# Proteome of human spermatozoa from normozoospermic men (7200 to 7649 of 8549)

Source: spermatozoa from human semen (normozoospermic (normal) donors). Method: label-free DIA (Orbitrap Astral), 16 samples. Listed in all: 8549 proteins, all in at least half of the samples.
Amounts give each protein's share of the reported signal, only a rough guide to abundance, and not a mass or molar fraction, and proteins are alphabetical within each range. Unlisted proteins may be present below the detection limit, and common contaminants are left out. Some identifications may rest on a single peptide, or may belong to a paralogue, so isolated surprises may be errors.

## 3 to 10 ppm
gene	accession	description
AAR2	Q9Y312	Protein AAR2 homolog
ABHD14A	Q9BUJ0	Protein ABHD14A
ABO	P16442	Histo-blood group ABO system transferase
ABRAXAS1	Q6UWZ7	BRCA1-A complex subunit Abraxas 1
ACAD10	Q6JQN1	Acyl-CoA dehydrogenase family member 10
ACSBG1	Q96GR2	Long-chain-fatty-acid--CoA ligase ACSBG1
ACSM3	Q53FZ2	Acyl-coenzyme A synthetase ACSM3, mitochondrial
ACYP2	P14621	Acylphosphatase-2
ADAR	P55265	Double-stranded RNA-specific adenosine deaminase
ADCY2	Q08462	Adenylate cyclase type 2
ADGRE5	P48960	Adhesion G protein-coupled receptor E5
AHCTF1	Q8WYP5	Protein ELYS
AIFM2	Q9BRQ8	Ferroptosis suppressor protein 1
ALKBH8	Q96BT7	tRNA (carboxymethyluridine(34)-5-O)-methyltransferase ALKBH8
ALYREF	Q86V81	THO complex subunit 4
ANGPTL4	Q9BY76	Angiopoietin-related protein 4
ANKIB1	Q9P2G1	Ankyrin repeat and IBR domain-containing protein 1
ANKRD49	Q8WVL7	Ankyrin repeat domain-containing protein 49
ANKRD50	Q9ULJ7	Ankyrin repeat domain-containing protein 50
ANXA9	O76027	Annexin A9
AP3B2	Q13367	AP-3 complex subunit beta-2
ARG1	P05089	Arginase-1
ARHGAP44	Q17R89	Rho GTPase-activating protein 44
ARHGEF38	Q9NXL2	Rho guanine nucleotide exchange factor 38
ARL13B	Q3SXY8	ADP-ribosylation factor-like protein 13B
ASB9	Q96DX5	Ankyrin repeat and SOCS box protein 9
ASGR1	P07306	Asialoglycoprotein receptor 1
ATAD2	Q6PL18	ATPase family AAA domain-containing protein 2
ATG4D	Q86TL0	Cysteine protease ATG4D
ATP6V0A4	Q9HBG4	V-type proton ATPase 116 kDa subunit a 4
ATP7A	Q04656	Copper-transporting ATPase 1
ATP9B	O43861	Probable phospholipid-transporting ATPase IIB
ATRIP	Q8WXE1	ATR-interacting protein
ATXN2	Q99700	Ataxin-2
ATXN2L	Q8WWM7	Ataxin-2-like protein
AXL	P30530	Tyrosine-protein kinase receptor UFO
B3GNT3	Q9Y2A9	N-acetyllactosaminide beta-1,3-N-acetylglucosaminyltransferase 3
BBS10	Q8TAM1	BBSome complex assembly protein BBS10
BCL2L13	Q9BXK5	Bcl-2-like protein 13
BIRC2	Q13490	Baculoviral IAP repeat-containing protein 2
BLOC1S4	Q9NUP1	Biogenesis of lysosome-related organelles complex 1 subunit 4
BLOC1S6	Q9UL45	Biogenesis of lysosome-related organelles complex 1 subunit 6
BOLA1	Q9Y3E2	BolA-like protein 1
BOLA3	Q53S33	BolA-like protein 3
C10orf90	Q96M02	(E2-independent) E3 ubiquitin-conjugating enzyme FATS
C1orf87	Q8N0U7	Uncharacterized protein C1orf87
C4orf51	C9J302	Uncharacterized protein C4orf51
C9orf153	Q5TBE3	Uncharacterized protein C9orf153
CAMKK1	Q8N5S9	Calcium/calmodulin-dependent protein kinase kinase 1
CARD6	Q9BX69	Caspase recruitment domain-containing protein 6
CASP10	Q92851	Caspase-10
CBLB	Q13191	E3 ubiquitin-protein ligase CBL-B
CCDC179	H3BU77	Coiled-coil domain-containing protein 179
CCDC185	Q8N715	Coiled-coil domain-containing protein 185
CCDC197	Q8NCU1	Uncharacterized protein CCDC197
CCNL1	Q9UK58	Cyclin-L1
CCSER2	Q9H7U1	Serine-rich coiled-coil domain-containing protein 2
CD109	Q6YHK3	CD109 antigen
CD2BP2	O95400	CD2 antigen cytoplasmic tail-binding protein 2
CD40	P25942	Tumor necrosis factor receptor superfamily member 5
CDC27	P30260	Cell division cycle protein 27 homolog
CDK17	Q00537	Cyclin-dependent kinase 17
CDK19	Q9BWU1	Cyclin-dependent kinase 19
CDK7	P50613	Cyclin-dependent kinase 7
CDK9	P50750	Cyclin-dependent kinase 9
CDKN2AIP	Q9NXV6	CDKN2A-interacting protein
CELF2	O95319	CUGBP Elav-like family member 2
CENPS	Q8N2Z9	Centromere protein S
CENPV	Q7Z7K6	Centromere protein V
CEP128	Q6ZU80	Centrosomal protein of 128 kDa
CHCHD2	Q9Y6H1	Coiled-coil-helix-coiled-coil-helix domain-containing protein 2
CHD4	Q14839	Chromodomain-helicase-DNA-binding protein 4
CHI3L1	P36222	Chitinase-3-like protein 1
CHN1	P15882	N-chimaerin
CHPF2	Q9P2E5	Chondroitin sulfate glucuronyltransferase
CHST15	Q7LFX5	Carbohydrate sulfotransferase 15
CHURC1	Q8WUH1	Protein Churchill
CIB4	A0PJX0	Calcium and integrin-binding family member 4
CKM	P06732	Creatine kinase M-type
CLDN4	O14493	Claudin-4
CLSTN3	Q9BQT9	Calsyntenin-3
CMIP	Q8IY22	C-Maf-inducing protein
CNTN4	Q8IWV2	Contactin-4
CNTNAP3	Q9BZ76	Contactin-associated protein-like 3
COL9A1	P20849	Collagen alpha-1(IX) chain
COQ7	Q99807	NADPH-dependent 3-demethoxyubiquinone 3-hydroxylase, mitochondrial
COQ8A	Q8NI60	Atypical kinase COQ8A, mitochondrial
COX10	Q12887	Protoheme IX farnesyltransferase, mitochondrial
COX18	Q8N8Q8	Cytochrome c oxidase assembly protein COX18, mitochondrial
CPEB3	Q8NE35	Cytoplasmic polyadenylation element-binding protein 3
CPNE2	Q96FN4	Copine-2
CPSF7	Q8N684	Cleavage and polyadenylation specificity factor subunit 7
CREBBP	Q92793	CREB-binding protein
CRLF1	O75462	Cytokine receptor-like factor 1
CRMP1	Q14194	Dihydropyrimidinase-related protein 1
CRNKL1	Q9BZJ0	Crooked neck-like protein 1
CTAGE6	Q86UF2	cTAGE family member 6
CTIF	O43310	CBP80/20-dependent translation initiation factor
CTSV	O60911	Cathepsin L2
CWH43	Q9H720	PGAP2-interacting protein
CYP4F3	Q08477	Cytochrome P450 4F3
DAAM1	Q9Y4D1	Disheveled-associated activator of morphogenesis 1
DAPK3	O43293	Death-associated protein kinase 3
DCAF12	Q5T6F0	DDB1- and CUL4-associated factor 12
DCAF16	Q9NXF7	DDB1- and CUL4-associated factor 16
DCN	P07585	Decorin
DCST1	Q5T197	E3 ubiquitin-protein ligase DCST1
DCUN1D4	Q92564	DCN1-like protein 4
DGKQ	P52824	Diacylglycerol kinase theta
DHFR	P00374	Dihydrofolate reductase
DNAAF1	Q8NEP3	Dynein axonemal assembly factor 1
DNAAF6	Q9NQM4	Dynein axonemal assembly factor 6
DNAJB12	Q9NXW2	DnaJ homolog subfamily B member 12
DNMBP	Q6XZF7	Dynamin-binding protein
DNMT1	P26358	DNA (cytosine-5)-methyltransferase 1
DPY19L1	Q2PZI1	Protein C-mannosyl-transferase DPY19L1
DPYSL4	O14531	Dihydropyrimidinase-related protein 4
DSC2	Q02487	Desmocollin-2
DUS1L	Q6P1R4	tRNA-dihydrouridine(16/17) synthase [NAD(P)(+)]-like
ECE1	P42892	Endothelin-converting enzyme 1
ECHDC3	Q96DC8	Enoyl-CoA hydratase domain-containing protein 3, mitochondrial
EDA	Q92838	Ectodysplasin-A
EDEM2	Q9BV94	ER degradation-enhancing alpha-mannosidase-like protein 2
EDRF1	Q3B7T1	Erythroid differentiation-related factor 1
EGFL7	Q9UHF1	Epidermal growth factor-like protein 7
EML1	O00423	Echinoderm microtubule-associated protein-like 1
ENPP1	P22413	Ectonucleotide pyrophosphatase/phosphodiesterase family member 1
EPPIN	O95925	Eppin
EPX	P11678	Eosinophil peroxidase
ERC1	Q8IUD2	ELKS/Rab6-interacting/CAST family member 1
EXOSC1	Q9Y3B2	Exosome complex component CSL4
FAM13A	O94988	Protein FAM13A
FAM161B	Q96MY7	Protein FAM161B
FAM47B	Q8NA70	Protein FAM47B
FAT2	Q9NYQ8	Protocadherin Fat 2
FBXL13	Q8NEE6	F-box and leucine-rich repeat protein 13
FBXL14	Q8N1E6	F-box/LRR-repeat protein 14
FBXO11	Q86XK2	F-box only protein 11
FBXO44	Q9H4M3	F-box only protein 44
FCRLB	Q6BAA4	Fc receptor-like B
FICD	Q9BVA6	Protein adenylyltransferase FICD
FMN1	Q68DA7	Formin-1
FMNL1	O95466	Formin-like protein 1
FNIP1	Q8TF40	Folliculin-interacting protein 1
FPR1	P21462	fMet-Leu-Phe receptor
FRY	Q5TBA9	Protein furry homolog
FUT6	P51993	4-galactosyl-N-acetylglucosaminide 3-alpha-L-fucosyltransferase FUT6
GAB1	Q13480	GRB2-associated-binding protein 1
GABPA	Q06546	GA-binding protein alpha chain
GALNT6	Q8NCL4	Polypeptide N-acetylgalactosaminyltransferase 6
GALNTL5	Q7Z4T8	Inactive polypeptide N-acetylgalactosaminyltransferase-like protein 5
GAR1	Q9NY12	H/ACA ribonucleoprotein complex subunit 1
GARRE1	O15063	Granule associated Rac and RHOG effector protein 1
GASK1B	Q6UWH4	Golgi-associated kinase 1B
GDAP1L1	Q96MZ0	Ganglioside-induced differentiation-associated protein 1-like 1
GEMIN8	Q9NWZ8	Gem-associated protein 8
GFRA2	O00451	GDNF family receptor alpha-2
GIGYF1	O75420	GRB10-interacting GYF protein 1
GLB1L2	Q8IW92	Beta-galactosidase-1-like protein 2
GPAT4	Q86UL3	Glycerol-3-phosphate acyltransferase 4
GPR137	Q96N19	Integral membrane protein GPR137
GPT	P24298	Alanine aminotransferase 1
GREB1	Q4ZG55	Protein GREB1
GTF2H2/GTF2H2C	Q13888	General transcription factor IIH subunit 2
GUF1	Q8N442	Translation factor GUF1, mitochondrial
HAUS3	Q68CZ6	HAUS augmin-like complex subunit 3
HCCS	P53701	Holocytochrome c-type synthase
HCFC1	P51610	Host cell factor 1
HDDC3	Q8N4P3	Guanosine-3',5'-bis(diphosphate) 3'-pyrophosphohydrolase MESH1
HEATR3	Q7Z4Q2	HEAT repeat-containing protein 3
HENMT1	Q5T8I9	Small RNA 2'-O-methyltransferase
HERC5	Q9UII4	E3 ISG15--protein ligase HERC5
HLA-DMA	P28067	HLA class II histocompatibility antigen, DM alpha chain
HMGB3	O15347	High mobility group protein B3
HMMR	O75330	Hyaluronan mediated motility receptor
HOMEZ	Q8IX15	Homeobox and leucine zipper protein Homez
HPN	P05981	Serine protease hepsin
HS3ST1	O14792	Heparan sulfate glucosamine 3-O-sulfotransferase 1
HSF5	Q4G112	Heat shock factor protein 5
HYI	Q5T013	Putative hydroxypyruvate isomerase
IDO1	P14902	Indoleamine 2,3-dioxygenase 1
IGF2BP2	Q9Y6M1	Insulin-like growth factor 2 mRNA-binding protein 2
IGSF8	Q969P0	Immunoglobulin superfamily member 8
IK	Q13123	Protein Red
IL18R1	Q13478	Interleukin-18 receptor 1
IL1RN	P18510	Interleukin-1 receptor antagonist protein
INTS5	Q6P9B9	Integrator complex subunit 5
IQCM	A0A1B0GVH7	IQ domain-containing protein M
ISCA1	Q9BUE6	Iron-sulfur cluster assembly 1 homolog, mitochondrial
ITGA6	P23229	Integrin alpha-6
ITGB5	P18084	Integrin beta-5
ITM2C	Q9NQX7	Integral membrane protein 2C
KATNAL1	Q9BW62	Katanin p60 ATPase-containing subunit A-like 1
KBTBD8	Q8NFY9	Kelch repeat and BTB domain-containing protein 8
KCNAB2	Q13303	Voltage-gated potassium channel subunit beta-2
KCTD12	Q96CX2	BTB/POZ domain-containing protein KCTD12
KCTD9	Q7L273	BTB/POZ domain-containing protein KCTD9
KDM1A	O60341	Lysine-specific histone demethylase 1A
KHNYN	O15037	Protein KHNYN
KIF20A	O95235	Kinesin-like protein KIF20A
KIFC1	Q9BW19	Kinesin-like protein KIFC1
KLC3	Q6P597	Kinesin light chain 3
KLHL12	Q53G59	Kelch-like protein 12
LAMA3	Q16787	Laminin subunit alpha-3
LDLR	P01130	Low-density lipoprotein receptor
LEPROT	O15243	Leptin receptor gene-related protein
LPCAT1	Q8NF37	Lysophosphatidylcholine acyltransferase 1
LPXN	O60711	Leupaxin
LRCH2	Q5VUJ6	Leucine-rich repeat and calponin homology domain-containing protein 2
LRRC73	Q5JTD7	Leucine-rich repeat-containing protein 73
LRRC8A	Q8IWT6	Volume-regulated anion channel subunit LRRC8A
LSM14A	Q8ND56	Protein LSM14 homolog A
LY6D	Q14210	Lymphocyte antigen 6D
LYNX1	P0DP58	Ly-6/neurotoxin-like protein 1
LYST	Q99698	Lysosomal-trafficking regulator
LZTR1	Q8N653	Leucine-zipper-like transcriptional regulator 1
MAGEB1	P43366	Melanoma-associated antigen B1
MAGEB4	O15481	Melanoma-associated antigen B4
MAGED4	Q96JG8	Melanoma-associated antigen D4
MANEA	Q5SRI9	Glycoprotein endo-alpha-1,2-mannosidase
MAOB	P27338	Amine oxidase [flavin-containing] B
MAPK12	P53778	Mitogen-activated protein kinase 12
MARCHF6	O60337	E3 ubiquitin-protein ligase MARCHF6
MAST4	O15021	Microtubule-associated serine/threonine-protein kinase 4
MDN1	Q9NU22	Midasin
MEPCE	Q7L2J0	7SK snRNA methylphosphate capping enzyme
METTL21A	Q8WXB1	Protein N-lysine methyltransferase METTL21A
MFSD8	Q8NHS3	Major facilitator superfamily domain-containing protein 8
MGAT3	Q09327	Beta-1,4-mannosyl-glycoprotein 4-beta-N-acetylglucosaminyltransferase
MGME1	Q9BQP7	Mitochondrial genome maintenance exonuclease 1
MGP	P08493	Matrix Gla protein
MGRN1	O60291	E3 ubiquitin-protein ligase MGRN1
MIS12	Q9H081	Protein MIS12 homolog
MKNK2	Q9HBH9	MAP kinase-interacting serine/threonine-protein kinase 2
MPP1	Q00013	55 kDa erythrocyte membrane protein
MPZL2	O60487	Myelin protein zero-like protein 2
MRPL18	Q9H0U6	Large ribosomal subunit protein uL18m
MRPL24	Q96A35	Large ribosomal subunit protein uL24m
MRPS15	P82914	Small ribosomal subunit protein uS15m
MRPS16	Q9Y3D3	Small ribosomal subunit protein bS16m
MSANTD4	Q8NCY6	Myb/SANT-like DNA-binding domain-containing protein 4
MTHFSD	Q2M296	Methenyltetrahydrofolate synthase domain-containing protein
MTMR10	Q9NXD2	Myotubularin-related protein 10
MTPAP	Q9NVV4	Poly(A) RNA polymerase, mitochondrial
MTRF1L	Q9UGC7	Peptide chain release factor 1-like, mitochondrial
MTRFR	Q9H3J6	Mitochondrial translation release factor in rescue
MUL1	Q969V5	Mitochondrial ubiquitin ligase activator of NFKB 1
MYBPC3	Q14896	Myosin-binding protein C, cardiac-type
MZT2B	Q6NZ67	Mitotic-spindle organizing protein 2B
NAA60	Q9H7X0	N-alpha-acetyltransferase 60
NAALADL2	Q58DX5	Inactive N-acetylated-alpha-linked acidic dipeptidase-like protein 2
NAIP	Q13075	Baculoviral IAP repeat-containing protein 1
NAT14	Q8WUY8	Probable N-acetyltransferase 14
NCAPG2	Q86XI2	Condensin-2 complex subunit G2
NCAPH2	Q6IBW4	Condensin-2 complex subunit H2
NCF1B	A6NI72	Putative neutrophil cytosol factor 1B
NCOA4	Q13772	Nuclear receptor coactivator 4
NDFIP1	Q9BT67	NEDD4 family-interacting protein 1
NDFIP2	Q9NV92	NEDD4 family-interacting protein 2
NDST2	P52849	Bifunctional heparan sulfate N-deacetylase/N-sulfotransferase 2
NF2	P35240	Merlin
NFATC3	Q12968	Nuclear factor of activated T-cells, cytoplasmic 3
NFIC	P08651	Nuclear factor 1 C-type
NHLRC3	Q5JS37	NHL repeat-containing protein 3
NMNAT1	Q9HAN9	Nicotinamide/nicotinic acid mononucleotide adenylyltransferase 1
NOTCH2NLB/NOTCH2NLC/NOTCH2NLA	P0DPK3	Notch homolog 2 N-terminal-like protein B
NSUN6	Q8TEA1	tRNA (cytosine(72)-C(5))-methyltransferase NSUN6
NT5E	P21589	5'-nucleotidase
NXF1	Q9UBU9	Nuclear RNA export factor 1
NXF2	Q9GZY0	Nuclear RNA export factor 2
NXT2	Q9NPJ8	NTF2-related export protein 2
OAS1	P00973	2'-5'-oligoadenylate synthase 1
OBSL1	O75147	Obscurin-like protein 1
OLFML3	Q9NRN5	Olfactomedin-like protein 3
OLR1	P78380	Oxidized low-density lipoprotein receptor 1
ORC2	Q13416	Origin recognition complex subunit 2
OSBPL7	Q9BZF2	Oxysterol-binding protein-related protein 7
PACSIN3	Q9UKS6	Protein kinase C and casein kinase substrate in neurons protein 3
PAQR8	Q8TEZ7	Membrane progestin receptor beta
PARD3	Q8TEW0	Partitioning defective 3 homolog
PARG	Q86W56	Poly(ADP-ribose) glycohydrolase
PARVG	Q9HBI0	Gamma-parvin
PAWR	Q96IZ0	PRKC apoptosis WT1 regulator protein
PCNP	Q8WW12	PEST proteolytic signal-containing nuclear protein
PCOLCE	Q15113	Procollagen C-endopeptidase enhancer 1
PCSK6	P29122	Proprotein convertase subtilisin/kexin type 6
PDE4DIP	Q5VU43	Myomegalin
PDZRN3	Q9UPQ7	E3 ubiquitin-protein ligase PDZRN3
PGGHG	Q32M88	Protein-glucosylgalactosylhydroxylysine glucosidase
PGLYRP1	O75594	Peptidoglycan recognition protein 1
PIGA	P37287	Phosphatidylinositol N-acetylglucosaminyltransferase subunit A
PIK3CD	O00329	Phosphatidylinositol 4,5-bisphosphate 3-kinase catalytic subunit delta isoform
PIK3R2	O00459	Phosphatidylinositol 3-kinase regulatory subunit beta
PIP4P2	Q8N4L2	Type 2 phosphatidylinositol 4,5-bisphosphate 4-phosphatase
PIWIL2	Q8TC59	Piwi-like protein 2
PLA2G3	Q9NZ20	Group 3 secretory phospholipase A2
PLCG2	P16885	1-phosphatidylinositol 4,5-bisphosphate phosphodiesterase gamma-2
PLD2	O14939	Phospholipase D2
PLEKHA3	Q9HB20	Pleckstrin homology domain-containing family A member 3
PLIN5	Q00G26	Perilipin-5
POLR2J/POLR2J2/POLR2J3	P52435	DNA-directed RNA polymerase II subunit RPB11-a
POT1	Q9NUX5	Protection of telomeres protein 1
POTEJ	P0CG39	POTE ankyrin domain family member J
PPIG	Q13427	Peptidyl-prolyl cis-trans isomerase G
PPIL4	Q8WUA2	Peptidyl-prolyl cis-trans isomerase-like 4
PRAME	P78395	Melanoma antigen preferentially expressed in tumors
PRKCA	P17252	Protein kinase C alpha type
PRPF40A	O75400	Pre-mRNA-processing factor 40 homolog A
PSD4	Q8NDX1	PH and SEC7 domain-containing protein 4
PSEN2	P49810	Presenilin-2
PSIP1	O75475	PC4 and SFRS1-interacting protein
PTMA	P06454	Prothymosin alpha
PTPN13	Q12923	Tyrosine-protein phosphatase non-receptor type 13
PTPRE	P23469	Receptor-type tyrosine-protein phosphatase epsilon
PTRH1	Q86Y79	Peptidyl-tRNA hydrolase
PYCARD	Q9ULZ3	Apoptosis-associated speck-like protein containing a CARD
RAB12	Q6IQ22	Ras-related protein Rab-12
RAB34	Q9BZG1	Ras-related protein Rab-34
RAD1	O60671	Cell cycle checkpoint protein RAD1
RAP2C	Q9Y3L5	Ras-related protein Rap-2c
RAPGEF1	Q13905	Rap guanine nucleotide exchange factor 1
RASEF	Q8IZ41	Ras and EF-hand domain-containing protein
RASGRP4	Q8TDF6	RAS guanyl-releasing protein 4
RBM39	Q14498	RNA-binding protein 39
RFX2	P48378	DNA-binding protein RFX2
RHBDD1	Q8TEB9	Rhomboid-related protein 4
RIMBP3C/RIMBP3B	A6NJZ7	RIMS-binding protein 3C
RIOK2	Q9BVS4	Serine/threonine-protein kinase RIO2
RIT1	Q92963	GTP-binding protein Rit1
RNF125	Q96EQ8	E3 ubiquitin-protein ligase RNF125
RNF167	Q9H6Y7	E3 ubiquitin-protein ligase RNF167
RNF25	Q96BH1	E3 ubiquitin-protein ligase RNF25
RNF38	Q9H0F5	E3 ubiquitin-protein ligase RNF38
RNF41	Q9H4P4	E3 ubiquitin-protein ligase NRDP1
RNFT1	Q5M7Z0	E3 ubiquitin-protein ligase RNFT1
RNGTT	O60942	mRNA-capping enzyme
ROBO1	Q9Y6N7	Roundabout homolog 1
RPRD1B	Q9NQG5	Regulation of nuclear pre-mRNA domain-containing protein 1B
RPS6KA5	O75582	Ribosomal protein S6 kinase alpha-5
RTN4RL1	Q86UN2	Reticulon-4 receptor-like 1
RUNDC1	Q96C34	RUN domain-containing protein 1
SCD5	Q86SK9	Stearoyl-CoA desaturase 5
SELENON	Q9NZV5	Selenoprotein N
SEMA4A	Q9H3S1	Semaphorin-4A
SERPINB2	P05120	Plasminogen activator inhibitor 2
SERPINC1	P01008	Antithrombin-III
SGO2	Q562F6	Shugoshin 2
SH2B1	Q9NRF2	SH2B adapter protein 1
SH3BP5L	Q7L8J4	SH3 domain-binding protein 5-like
SHFL	Q9NUL5	Shiftless antiviral inhibitor of ribosomal frameshifting protein
SHQ1	Q6PI26	Protein SHQ1 homolog
SIGIRR	Q6IA17	Single Ig IL-1-related receptor
SIN3A	Q96ST3	Paired amphipathic helix protein Sin3a
SIPA1L3	O60292	Signal-induced proliferation-associated 1-like protein 3
SIRPD	Q9H106	Signal-regulatory protein delta
SLC12A4	Q9UP95	Solute carrier family 12 member 4
SLC27A6	Q9Y2P4	Long-chain fatty acid transport protein 6
SLC35F2	Q8IXU6	Solute carrier family 35 member F2
SLC37A1	P57057	Glucose-6-phosphate exchanger SLC37A1
SLC4A2	P04920	Anion exchange protein 2
SMAGP	Q0VAQ4	Small cell adhesion glycoprotein
SMARCA1	P28370	SWI/SNF-related matrix-associated actin-dependent regulator of chromatin subfamily A member 1
SMARCA2	P51531	SWI/SNF-related matrix-associated actin-dependent regulator of chromatin subfamily A member 2
SMARCB1	Q12824	SWI/SNF-related matrix-associated actin-dependent regulator of chromatin subfamily B member 1
SMC5	Q8IY18	Structural maintenance of chromosomes protein 5
SMG6	Q86US8	Telomerase-binding protein EST1A
SNRPA1	P09661	U2 small nuclear ribonucleoprotein A'
SNTB2	Q13425	Beta-2-syntrophin
SNX13	Q9Y5W8	Sorting nexin-13
SNX25	Q9H3E2	Sorting nexin-25
SNX7	Q9UNH6	Sorting nexin-7
SOWAHB	A6NEL2	Ankyrin repeat domain-containing protein SOWAHB
SPATA2	Q9UM82	Spermatogenesis-associated protein 2
SPDL1	Q96EA4	Protein Spindly
SRBD1	Q8N5C6	S1 RNA-binding domain-containing protein 1
SRGAP2	O75044	SLIT-ROBO Rho GTPase-activating protein 2
ST3GAL4	Q11206	CMP-N-acetylneuraminate-beta-galactosamide-alpha-2,3-sialyltransferase 4
STARD5	Q9NSY2	StAR-related lipid transfer protein 5
STRBP	Q96SI9	Spermatid perinuclear RNA-binding protein
STXBP4	Q6ZWJ1	Syntaxin-binding protein 4
STYK1	Q6J9G0	Tyrosine-protein kinase STYK1
SUV39H2	Q9H5I1	Histone-lysine N-methyltransferase SUV39H2
SYCE1	Q8N0S2	Synaptonemal complex central element protein 1
TANC1	Q9C0D5	Protein TANC1
TBC1D32	Q96NH3	Protein broad-minded
TCFL5	Q9UL49	Transcription factor-like 5 protein
TENT5A	Q96IP4	Terminal nucleotidyltransferase 5A
TEP1	Q99973	Telomerase protein component 1
TGFBR1	P36897	TGF-beta receptor type-1
THYN1	Q9P016	Thymocyte nuclear protein 1
TLE5	Q08117	TLE family member 5
TLN2	Q9Y4G6	Talin-2
TMCC1	O94876	Transmembrane and coiled-coil domains protein 1
TMEM126B	Q8IUX1	Complex I assembly factor TMEM126B, mitochondrial
TMEM141	Q96I45	Transmembrane protein 141
TMEM202	A6NGA9	Transmembrane protein 202
TMEM220	Q6QAJ8	Transmembrane protein 220
TMEM63B	Q5T3F8	Mechanosensitive cation channel TMEM63B
TMPRSS11E	Q9UL52	Transmembrane protease serine 11E
TMTC4	Q5T4D3	Protein O-mannosyl-transferase TMTC4
TNIP1	Q15025	TNFAIP3-interacting protein 1
TOR3A	Q9H497	Torsin-3A
TPGS1	Q6ZTW0	Tubulin polyglutamylase complex subunit 1
TPR	P12270	Nucleoprotein TPR
TRAF5	O00463	TNF receptor-associated factor 5
TRAPPC14	Q8WVR3	Trafficking protein particle complex subunit 14
TRIM22	Q8IYM9	E3 ubiquitin-protein ligase TRIM22
TRIM27	P14373	Zinc finger protein RFP
TRIP6	Q15654	Thyroid receptor-interacting protein 6
TSPAN14	Q8NG11	Tetraspanin-14
TTC17	Q96AE7	Tetratricopeptide repeat protein 17
TTLL9	Q3SXZ7	Probable tubulin polyglutamylase TTLL9
TUBGCP6	Q96RT7	Gamma-tubulin complex component 6
TXNDC11	Q6PKC3	Thioredoxin domain-containing protein 11
TXNL4A	P83876	Thioredoxin-like protein 4A
UIMC1	Q96RL1	BRCA1-A complex subunit RAP80
UNK	Q9C0B0	RING finger protein unkempt homolog
UPF3A	Q9H1J1	Regulator of nonsense transcripts 3A
USP27X/USP22	A6NNY8	Ubiquitin carboxyl-terminal hydrolase 27
UVSSA	Q2YD98	UV-stimulated scaffold protein A
VWA2	Q5GFL6	von Willebrand factor A domain-containing protein 2
WDR73	Q6P4I2	Integrator complex assembly factor WDR73
WDR82	Q6UXN9	WD repeat-containing protein 82
WFDC3	Q8IUB2	WAP four-disulfide core domain protein 3
WRNIP1	Q96S55	ATPase WRNIP1
XIAP	P98170	E3 ubiquitin-protein ligase XIAP
XRCC1	P18887	DNA repair protein XRCC1
XRN2	Q9H0D6	5'-3' exoribonuclease 2
YEATS4	O95619	YEATS domain-containing protein 4
YRDC	Q86U90	Threonylcarbamoyl-AMP synthase
ZC3H11A	O75152	Zinc finger CCCH domain-containing protein 11A
ZC3H14	Q6PJT7	Zinc finger CCCH domain-containing protein 14
ZC3H18	Q86VM9	Zinc finger CCCH domain-containing protein 18
ZDHHC1	Q8WTX9	Palmitoyltransferase ZDHHC1
ZDHHC21	Q8IVQ6	Palmitoyltransferase ZDHHC21
ZFAND4	Q86XD8	AN1-type zinc finger protein 4
ZFR	Q96KR1	Zinc finger RNA-binding protein
ZFYVE1	Q9HBF4	Zinc finger FYVE domain-containing protein 1
ZNF326	Q5BKZ1	DBIRD complex subunit ZNF326
ZNF598	Q86UK7	E3 ubiquitin-protein ligase ZNF598

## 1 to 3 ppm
gene_name	accession	protein_name
ACOX2	Q99424	Peroxisomal acyl-coenzyme A oxidase 2
CD163	Q86VB7	Scavenger receptor cysteine-rich type 1 protein M130
CDK14	O94921	Cyclin-dependent kinase 14
COP1	Q8NHY2	E3 ubiquitin-protein ligase COP1
COQ5	Q5HYK3	2-methoxy-6-polyprenyl-1,4-benzoquinol methylase, mitochondrial
KLHL28	Q9NXS3	Kelch-like protein 28
NCAPH	Q15003	Condensin complex subunit 2
PPP1R37	O75864	Protein phosphatase 1 regulatory subunit 37
SLC15A1	P46059	Solute carrier family 15 member 1
TAB3	Q8N5C8	TGF-beta-activated kinase 1 and MAP3K7-binding protein 3